**mcm4-b – DNA replication licensing factor mcm4-B, Xenopus laevis**

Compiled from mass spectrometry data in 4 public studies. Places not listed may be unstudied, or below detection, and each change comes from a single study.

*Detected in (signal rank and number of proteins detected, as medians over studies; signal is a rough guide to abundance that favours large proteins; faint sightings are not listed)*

  oocytes	no. 510 of 5100 (1 study)

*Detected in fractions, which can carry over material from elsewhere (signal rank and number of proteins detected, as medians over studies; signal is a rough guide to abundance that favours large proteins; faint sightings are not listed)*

  egg extract, chromatin	no. 22 of 460 (1 study)

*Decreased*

  Xenopus laevis A6-MCI kidney epithelial cells (inducible Multicilin) | dexamethasone (48 h) vs not induced | 1.5× (n=3)
  Xenopus laevis A6-MCI kidney epithelial cells (inducible Multicilin) | dexamethasone (72 h) vs not induced | 1.8× (n=3)

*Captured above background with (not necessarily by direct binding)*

  DNA-bead pull-downs from Xenopus laevis egg extract | DNA beads vs control | 220× (n=4)

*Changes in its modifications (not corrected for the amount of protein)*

  S105 phosphorylation (P30664): progesterone-matured Xenopus laevis oocytes injected with HA-TRIM21 mRNA | Gwl depletion vs control antibody, 4 h after germinal vesicle breakdown | 3.6× higher (n=5)
  T110 phosphorylation (P30664): progesterone-matured Xenopus laevis oocytes injected with HA-TRIM21 mRNA | Gwl depletion vs control antibody, 4 h after germinal vesicle breakdown | 11× higher (n=5)